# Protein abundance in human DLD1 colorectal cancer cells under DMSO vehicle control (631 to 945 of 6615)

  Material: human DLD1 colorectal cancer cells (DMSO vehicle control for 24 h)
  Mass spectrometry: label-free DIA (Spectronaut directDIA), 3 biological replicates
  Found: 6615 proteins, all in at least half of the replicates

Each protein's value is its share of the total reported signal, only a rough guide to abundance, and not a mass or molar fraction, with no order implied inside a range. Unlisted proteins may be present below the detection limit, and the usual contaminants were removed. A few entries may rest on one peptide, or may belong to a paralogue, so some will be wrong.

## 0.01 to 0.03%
Actin-related protein 2/3 complex subunit 1A (A0A1W2PNV4); Alanine--tRNA ligase, cytoplasmic (AARS1) [P49588]; ATP-binding cassette sub-family F member 1 (ABCF1) [Q8NE71]; 3-ketoacyl-CoA thiolase, peroxisomal (ACAA1) [P09110]; Complex I assembly factor ACAD9, mitochondrial (ACAD9) [Q9H845]; Aconitate hydratase, mitochondrial (ACO2) [Q99798]; Long-chain-fatty-acid--CoA ligase 5 (ACSL5) [Q9ULC5]; Actin-like protein 6A (ACTL6A) [O96019].
Alcohol dehydrogenase class-3 (ADH5) [P11766]; Alpha-1A adrenergic receptor (ADRA1A) [P35348]; Adenylosuccinate synthetase isozyme 2 (ADSS2) [P30520]; Protein ELYS (AHCTF1) [Q8WYP5]; Adenylate kinase 2, mitochondrial (AK2) [P54819]; Aldehyde dehydrogenase, mitochondrial (ALDH2) [P05091]; Alpha-aminoadipic semialdehyde dehydrogenase (ALDH7A1) [P49419]; 4-trimethylaminobutyraldehyde dehydrogenase (ALDH9A1) [P49189].
Annexin A7 (ANXA7) [P20073]; AP-1 complex subunit beta-1 (AP1B1) [Q10567]; AP-2 complex subunit beta (AP2B1) [P63010]; AP-2 complex subunit mu (AP2M1) [Q96CW1]; Acylamino-acid-releasing enzyme (APEH) [P13798]; Adipocyte plasma membrane-associated protein (APMAP) [Q9HDC9]; PRA1 family protein 3 (ARL6IP5) [O75915]; Actin-related protein 2/3 complex subunit 5 (ARPC5) [O15511].
V-type proton ATPase catalytic subunit A (ATP6V1A) [P38606]; V-type proton ATPase subunit B, brain isoform (ATP6V1B2) [P21281]; B-cell receptor-associated protein 31 (BCAP31) [P51572]; Biliverdin reductase A (BLVRA) [P53004]; Mitotic checkpoint protein BUB3 (BUB3) [O43684]; eIF5-mimic protein 2 (BZW1) [Q7L1Q6]; Calumenin (CALU) [O43852]; Calpain-2 catalytic subunit (CAPN2) [P17655].
Calpain small subunit 1 (CAPNS1) [P04632]; Caspase-3 (CASP3) [P42574]; Calpastatin (CAST) [P20810]; Core-binding factor subunit beta (CBFB) [Q13951]; CD151 antigen (CD151) [P48509]; CD9 antigen (CD9) [P21926]; Serine/threonine-protein kinase MRCK alpha (CDC42BPA) [Q5VT25]; Cadherin-1 (CDH1) [P12830].
CCAAT/enhancer-binding protein zeta (CEBPZ) [Q03701]; Cold-inducible RNA-binding protein (CIRBP) [Q14011]; Cap-specific mRNA (nucleoside-2'-O-)-methyltransferase 1 (CMTR1) [Q8N1G2]; CCR4-NOT transcription complex subunit 1 (CNOT1) [A5YKK6]; Catechol O-methyltransferase (COMT) [P21964]; Coatomer subunit alpha (COPA) [P53621]; Coatomer subunit beta (COPB1) [P53618]; Coronin-1A (CORO1A) [P31146].
Coronin-1B (CORO1B) [Q9BR76]; Coronin-1C (CORO1C) [Q9ULV4]; Coronin-7 (CORO7) [P57737]; Coactosin-like protein (COTL1) [Q14019]; Cytochrome c oxidase subunit 4 isoform 1, mitochondrial (COX4I1) [P13073]; Cleavage and polyadenylation specificity factor subunit 6 (CPSF6) [Q16630]; Casein kinase II subunit alpha (CSNK2A1) [P68400]; C-terminal-binding protein 1 (CTBP1) [Q13363].
Catenin alpha-1 (CTNNA1) [P35221]; Catenin delta-1 (CTNND1) [O60716]; Src substrate cortactin (CTTN) [Q14247]; Cytochrome b5 type B (CYB5B) [O43169]; NADH-cytochrome b5 reductase 3 (CYB5R3) [P00387]; Cytochrome c1, heme protein, mitochondrial (CYC1) [P08574]; Cytochrome c (CYCS) [P99999]; Dolichyl-diphosphooligosaccharide--protein glycosyltransferase subunit DAD1 (DAD1) [P61803].
DAZ-associated protein 1 (DAZAP1) [Q96EP5]; ATP-dependent RNA helicase DDX18 (DDX18) [Q9NVP1]; Probable ATP-dependent RNA helicase DDX23 (DDX23) [Q9BUQ8]; ATP-dependent RNA helicase DDX42 (DDX42) [Q86XP3]; Probable ATP-dependent RNA helicase DDX46 (DDX46) [A0A0C4DG89]; Probable ATP-dependent RNA helicase DDX47 (DDX47) [Q9H0S4]; Probable ATP-dependent RNA helicase DDX6 (DDX6) [P26196]; 2,4-dienoyl-CoA reductase [(3E)-enoyl-CoA-producing], mitochondrial (DECR1) [Q16698].
ATP-dependent RNA helicase DHX15 (DHX15) [O43143]; Dihydrolipoyl dehydrogenase, mitochondrial (DLD) [P09622]; Disks large homolog 5 (DLG5) [Q8TDM6]; Dihydrolipoyllysine-residue succinyltransferase component of 2-oxoglutarate dehydrogenase complex, mitochondrial (DLST) [P36957]; DnaJ homolog subfamily A member 3, mitochondrial (DNAJA3) [Q96EY1]; DnaJ homolog subfamily C member 7 (DNAJC7) [Q99615]; 5-hydroxymethyl-dUMP N-hydrolase (DNPH1) [O43598]; Developmentally-regulated GTP-binding protein 1 (DRG1) [Q9Y295].
E3 ubiquitin-protein ligase DTX3L (DTX3L) [Q8TDB6]; Cytoplasmic dynein 1 heavy chain 1 (DYNC1H1) [Q14204]; Transmembrane 9 superfamily member (E9PSI1); Elongation factor 1-alpha 2 (EEF1A2) [Q05639]; EH domain-containing protein 4 (EHD4) [Q9H223]; Eukaryotic translation initiation factor 1A, Y-chromosomal (EIF1AY) [O14602]; Eukaryotic translation initiation factor 3 subunit H (EIF3H) [O15372]; Eukaryotic translation initiation factor 3 subunit I (EIF3I) [Q13347].
Eukaryotic translation initiation factor 3 subunit J (EIF3J) [O75822]; Eukaryotic translation initiation factor 3 subunit L (EIF3L) [Q9Y262]; Eukaryotic translation initiation factor 4E (EIF4E) [P06730]; Eukaryotic translation initiation factor 5B (EIF5B) [O60841]; Elongator complex protein 1 (ELP1) [O95163]; Emerin (EMD) [P50402]; Enhancer of rudimentary homolog (ERH) [P84090]; Erlin-1 (ERLIN1) [O75477].
Endoplasmic reticulum resident protein 44 (ERP44) [Q9BS26]; S-formylglutathione hydrolase (ESD) [P10768]; Extended synaptotagmin-1 (ESYT1) [Q9BSJ8]; Electron transfer flavoprotein subunit alpha, mitochondrial (ETFA) [P13804]; RNA-binding protein EWS (EWSR1) [Q01844]; Protein FAM98A (FAM98A) [Q8NCA5]; Phenylalanine--tRNA ligase alpha subunit (FARSA) [Q9Y285]; Squalene synthase (FDFT1) [P37268].
FK506-binding protein 15 (FKBP15) [Q5T1M5]; Focadhesin (FOCAD) [Q5VW36]; Tissue alpha-L-fucosidase (FUCA1) [P04066]; N-acetylgalactosaminyltransferase 7 (GALNT7) [Q86SF2]; GRIP and coiled-coil domain-containing protein 2 (GCC2) [Q8IWJ2]; Guanine deaminase (GDA) [Q9Y2T3]; Rab GDP dissociation inhibitor alpha (GDI1) [P31150]; ATPase GET3 (GET3) [O43681].
Lactoylglutathione lyase (GLO1) [Q04760]; Glyoxalase domain-containing protein 4 (GLOD4) [Q9HC38]; Guanine nucleotide-binding protein G(i) subunit alpha-3 (GNAI3) [P08754]; Guanine nucleotide-binding protein G(s) subunit alpha isoforms short (GNAS) [P63092]; Guanine nucleotide-binding protein G(I)/G(S)/G(T) subunit beta-1 (GNB1) [P62873]; GrpE protein homolog 1, mitochondrial (GRPEL1) [Q9HAV7]; Gelsolin (GSN) [P06396]; GTP-binding protein 4 (GTPBP4) [Q9BZE4].
Histone H2A type 2-B (H2AC21) [Q8IUE6]; Histone H2A type 1-B/E (H2AC4/H2AC25) [P04908]; Histone H3.1 (H3C1) [P68431]; Very-long-chain (3R)-3-hydroxyacyl-CoA dehydratase 3 (HACD3) [Q9P035]; Hydroxyacyl-coenzyme A dehydrogenase, mitochondrial (HADH) [Q16836]; Trifunctional enzyme subunit alpha, mitochondrial (HADHA) [P40939]; Hepatoma-derived growth factor (HDGF) [P51858]; Heterogeneous nuclear ribonucleoprotein D-like (HNRNPDL) [O14979].
Heterogeneous nuclear ribonucleoprotein H2 (HNRNPH2) [P55795]; Hypoxanthine-guanine phosphoribosyltransferase (HPRT1) [P00492]; 3-hydroxyacyl-CoA dehydrogenase type-2 (HSD17B10) [Q99714]; Hydroxysteroid dehydrogenase-like protein 2 (HSDL2) [Q6YN16]; Heat shock-related 70 kDa protein 2 (HSPA2) [P54652]; Cation-independent mannose-6-phosphate receptor (IGF2R) [P11717]; Interleukin enhancer-binding factor 2 (ILF2) [Q12905]; MICOS complex subunit MIC60 (IMMT) [Q16891].
Inosine-5'-monophosphate dehydrogenase 1 (IMPDH1) [P20839]; Integrin beta-1 (ITGB1) [P05556]; Lysine--tRNA ligase (KARS1) [Q15046]; KH domain-containing, RNA-binding, signal transduction-associated protein 1 (KHDRBS1) [Q07666]; Uncharacterized protein KIAA0930 (KIAA0930) [Q6ICG6]; Importin subunit alpha-3 (KPNA4) [O00629]; Importin subunit alpha-7 (KPNA6) [O60684]; Kinectin (KTN1) [Q86UP2].
La-related protein 1 (LARP1) [Q6PKG0]; LIM domain and actin-binding protein 1 (LIMA1) [Q9UHB6]; Lysophosphatidylcholine acyltransferase 1 (LPCAT1) [Q8NF37]; Tyrosine-protein kinase Lyn (LYN) [P07948]; Mitogen-activated protein kinase 1 (MAPK1) [P28482]; Microtubule-associated protein RP/EB family member 1 (MAPRE1) [Q15691]; NADP-dependent malic enzyme (ME1) [P48163]; Methionine aminopeptidase 1 (METAP1) [P53582].
Mitotic interactor and substrate of PLK1 (MISP) [Q8IVT2]; Proliferation marker protein Ki-67 (MKI67) [P46013]; MOB kinase activator 1A (MOB1A) [Q9H8S9]; Small ribosomal subunit protein mS22 (MRPS22) [P82650]; Small ribosomal subunit protein mS35 (MRPS35) [P82673]; S-methyl-5'-thioadenosine phosphorylase (MTAP) [Q13126]; Bifunctional methylenetetrahydrofolate dehydrogenase/cyclohydrolase, mitochondrial (MTHFD2) [P13995]; MYG1 exonuclease (MYG1) [Q9HB07].
Unconventional myosin-Ib (MYO1B) [O43795]; Asparagine--tRNA ligase, cytoplasmic (NARS1) [O43776]; NADH dehydrogenase [ubiquinone] 1 alpha subcomplex subunit 13 (NDUFA13) [Q9P0J0]; Negative elongation factor E (NELFE) [P18615]; Protein Niban 2 (NIBAN2) [Q96TA1]; Notchless protein homolog 1 (NLE1) [Q9NVX2]; Nucleoside diphosphate kinase A (NME1) [P15531]; Glycylpeptide N-tetradecanoyltransferase 1 (NMT1) [P30419].
28S rRNA (cytosine(4447)-C(5))-methyltransferase (NOP2) [P46087]; Nucleolar protein 56 (NOP56) [O00567]; Puromycin-sensitive aminopeptidase (NPEPPS) [P55786]; Nuclear pore complex protein Nup93 (NUP93) [Q8N1F7]; Protein O-GlcNAcase (OGA) [O60502]; Polyadenylate-binding protein 4 (PABPC4) [Q13310]; Protein kinase C and casein kinase substrate in neurons protein 2 (PACSIN2) [Q9UNF0]; Polyadenylate-binding protein-interacting protein 1 (PAIP1) [Q9H074].
Serine/threonine-protein kinase PAK 2 (PAK2) [Q13177]; Phosphoenolpyruvate carboxykinase [GTP], mitochondrial (PCK2) [Q16822]; Prenylcysteine oxidase 1 (PCYOX1) [Q9UHG3]; 2',5'-phosphodiesterase 12 (PDE12) [Q6L8Q7]; Sister chromatid cohesion protein PDS5 homolog B (PDS5B) [Q9NTI5]; Pyridoxal-dependent decarboxylase domain-containing protein 1 (PDXDC1) [Q6P996]; Phosphatidylethanolamine-binding protein 1 (PEBP1) [P30086]; ATP-dependent 6-phosphofructokinase, muscle type (PFKM) [P08237].
Profilin-2 (PFN2) [P35080]; Serine/threonine-protein phosphatase PGAM5, mitochondrial (PGAM5) [Q96HS1]; Phosphoglucomutase-1 (PGM1) [P36871]; Membrane-associated progesterone receptor component 2 (PGRMC2) [O15173]; Plastin-1 (PLS1) [Q14651]; Mitochondrial-processing peptidase subunit beta (PMPCB) [O75439]; POTE ankyrin domain family member E (POTEE) [Q6S8J3]; Serine/threonine-protein phosphatase PP1-beta catalytic subunit (PPP1CB) [P62140].
Serine/threonine-protein phosphatase 2A catalytic subunit alpha isoform (PPP2CA) [P67775]; cAMP-dependent protein kinase type I-alpha regulatory subunit (PRKAR1A) [P10644]; Glucosidase 2 subunit beta (PRKCSH) [P14314]; DNA-dependent protein kinase catalytic subunit (PRKDC) [P78527]; Protein arginine N-methyltransferase 5 (PRMT5) [O14744]; Pre-mRNA-processing factor 19 (PRPF19) [Q9UMS4]; Pre-mRNA-processing-splicing factor 8 (PRPF8) [Q6P2Q9]; Ribose-phosphate pyrophosphokinase 2 (PRPS2) [P11908].
PC4 and SFRS1-interacting protein (PSIP1) [O75475]; Proteasome subunit beta type-7 (PSMB7) [Q99436]; 26S proteasome non-ATPase regulatory subunit 12 (PSMD12) [O00232]; 26S proteasome non-ATPase regulatory subunit 13 (PSMD13) [Q9UNM6]; 26S proteasome non-ATPase regulatory subunit 3 (PSMD3) [O43242]; 26S proteasome non-ATPase regulatory subunit 4 (PSMD4) [P55036]; 26S proteasome non-ATPase regulatory subunit 6 (PSMD6) [Q15008]; 26S proteasome non-ATPase regulatory subunit 7 (PSMD7) [P51665].
Proteasome activator complex subunit 2 (PSME2) [Q9UL46]; Proteasome activator complex subunit 3 (PSME3) [P61289]; Paraspeckle component 1 (PSPC1) [Q8WXF1]; Prothymosin alpha (PTMA) [P06454]; Serine/threonine-protein phosphatase 2A activator (PTPA) [Q15257]; Tyrosine-protein phosphatase non-receptor type 11 (PTPN11) [Q06124]; Periodic tryptophan protein 1 homolog (PWP1) [Q13610]; Pyrroline-5-carboxylate reductase 1, mitochondrial (PYCR1) [P32322].
Glycogen phosphorylase, brain form (PYGB) [P11216]; Ras-related protein Rab-18 (RAB18) [Q9NP72]; Ras-related protein Rab-2A (RAB2A) [P61019]; Ras-related protein Rab-5C (RAB5C) [P51148]; Ras-related protein Rab-6A (RAB6A) [P20340]; Ran GTPase-activating protein 1 (RANGAP1) [P46060]; Ras-related protein Rap-1b (RAP1B) [P61224]; Retinoblastoma-associated protein (RB1) [P06400].
RNA-binding protein 14 (RBM14) [Q96PK6]; Pre-mRNA-splicing factor RBM22 (RBM22) [Q9NW64]; RNA-binding protein 25 (RBM25) [P49756]; Protein RCC2 (RCC2) [Q9P258]; Reticulocalbin-1 (RCN1) [Q15293]; ATP-dependent DNA helicase Q1 (RECQL) [P46063]; Aminopeptidase B (RNPEP) [Q9H4A4]; Large ribosomal subunit protein uL24 (RPL26) [P61254].
Large ribosomal subunit protein eL39 (RPL39/RPL39P5) [P62891]; Small ribosomal subunit protein eS27 (RPS27) [P42677]; Ribonucleoside-diphosphate reductase subunit M2 (RRM2) [P31350]; RRP12-like protein (RRP12) [Q5JTH9]; RNA-splicing ligase RtcB homolog (RTCB) [Q9Y3I0]; Protein S100-A6 (S100A6) [P06703]; Small COPII coat GTPase SAR1A (SAR1A) [Q9NR31]; Vesicle-trafficking protein SEC22b (SEC22B) [O75396].
Protein transport protein Sec23B (SEC23B) [Q15437]; Septin-11 (SEPTIN11) [Q9NVA2]; Septin-7 (SEPTIN7) [Q16181]; Serpin B5 (SERPINB5) [P36952]; Serpin B8 (SERPINB8) [P50452]; Serpin H1 (SERPINH1) [P50454]; Splicing factor 3A subunit 3 (SF3A3) [Q12874]; 14-3-3 protein sigma (SFN) [P31947].
Sideroflexin-1 (SFXN1) [Q9H9B4]; Tricarboxylate transport protein, mitochondrial (SLC25A1) [P53007]; Structural maintenance of chromosomes protein 2 (SMC2) [O95347]; Structural maintenance of chromosomes protein 3 (SMC3) [Q9UQE7]; Staphylococcal nuclease domain-containing protein 1 (SND1) [Q7KZF4]; U1 small nuclear ribonucleoprotein A (SNRPA) [P09012]; U2 small nuclear ribonucleoprotein A' (SNRPA1) [P09661]; Small nuclear ribonucleoprotein Sm D1 (SNRPD1) [P62314].
Putative small nuclear ribonucleoprotein G-like protein 15 (SNRPGP15/SNRPG) [A8MWD9]; NHP2-like protein 1 (SNU13) [P55769]; Protein SON (SON) [P18583]; Sorbitol dehydrogenase (SORD) [Q00796]; Signal peptidase complex subunit 2 (SPCS2) [Q15005]; Signal recognition particle subunit SRP54 (SRP54) [P61011]; Signal recognition particle subunit SRP72 (SRP72) [O76094]; SRSF protein kinase 1 (SRPK1) [Q96SB4].
Serrate RNA effector molecule homolog (SRRT) [Q9BXP5]; Serine/arginine-rich splicing factor 10 (SRSF10) [O75494]; Serine/arginine-rich splicing factor 2 (SRSF2) [Q01130]; Translocon-associated protein subunit alpha (SSR1) [P43307]; FACT complex subunit SSRP1 (SSRP1) [Q08945]; Signal transducer and activator of transcription 1-alpha/beta (STAT1) [P42224]; Stathmin (STMN1) [P16949]; Serine-threonine kinase receptor-associated protein (STRAP) [Q9Y3F4].
Spermatid perinuclear RNA-binding protein (STRBP) [Q96SI9]; Dolichyl-diphosphooligosaccharide--protein glycosyltransferase subunit STT3A (STT3A) [P46977]; E3 ubiquitin-protein ligase CHIP (STUB1) [Q9UNE7]; Sulfotransferase 2B1 (SULT2B1) [O00204]; Small ubiquitin-related modifier 2 (SUMO2) [P61956]; Transgelin-2 (TAGLN2) [P37802]; Phosphatidate cytidylyltransferase, mitochondrial (TAMM41) [Q96BW9]; TAR DNA-binding protein 43 (TARDBP) [Q13148].
Tubulin-folding cofactor B (TBCB) [Q99426]; Thyroid hormone receptor-associated protein 3 (THRAP3) [Q9Y2W1]; Transmembrane 9 superfamily member 3 (TM9SF3) [Q9HD45]; Transmembrane emp24 domain-containing protein 4 (TMED4) [Q7Z7H5]; Transmembrane protein 33 (TMEM33) [P57088]; Thioredoxin-related transmembrane protein 1 (TMX1) [Q9H3N1]; Mitochondrial import receptor subunit TOM22 homolog (TOMM22) [Q9NS69]; Tumor protein D54 (TPD52L2) [O43399].
Nucleoprotein TPR (TPR) [P12270]; Transformer-2 protein homolog alpha (TRA2A) [Q13595]; CCA tRNA nucleotidyltransferase 1, mitochondrial (TRNT1) [Q96Q11]; Translin (TSN) [Q15631]; Twinfilin-1 (TWF1) [Q12792]; Thioredoxin domain-containing protein 17 (TXNDC17) [Q9BRA2]; Thioredoxin reductase 1, cytoplasmic (TXNRD1) [Q16881]; Ubiquitin-conjugating enzyme E2 L3 (UBE2L3) [P68036].
Ubiquitin-conjugating enzyme E2 N (UBE2N) [P61088]; Ubiquitin-conjugating enzyme E2 variant 1 (UBE2V1) [Q13404]; E3 ubiquitin-protein ligase UBR4 (UBR4) [Q5T4S7]; UDP-glucose:glycoprotein glucosyltransferase 1 (UGGT1) [Q9NYU2]; Cytochrome b-c1 complex subunit 2, mitochondrial (UQCRC2) [P22695]; Cytochrome b-c1 complex subunit Rieske, mitochondrial (UQCRFS1) [P47985]; General vesicular transport factor p115 (USO1) [O60763]; Ubiquitin carboxyl-terminal hydrolase 47 (USP47) [Q96K76].
Ubiquitin carboxyl-terminal hydrolase 5 (USP5) [P45974]; Vesicle-associated membrane protein-associated protein A (VAPA) [Q9P0L0]; Guanine nucleotide exchange factor VAV2 (VAV2) [P52735]; Intermembrane lipid transfer protein VPS13C (VPS13C) [Q709C8]; Vacuolar protein sorting-associated protein 26A (VPS26A) [O75436]; Vacuolar protein sorting-associated protein 29 (VPS29) [Q9UBQ0]; WASH complex subunit 2C (WASHC2C) [Q9Y4E1]; WD repeat and coiled-coil-containing protein (WDCP) [Q9H6R7].
WD repeat-containing protein 46 (WDR46) [O15213]; Y-box-binding protein 3 (YBX3) [P16989]; YTH domain-containing family protein 2 (YTHDF2) [Q9Y5A9].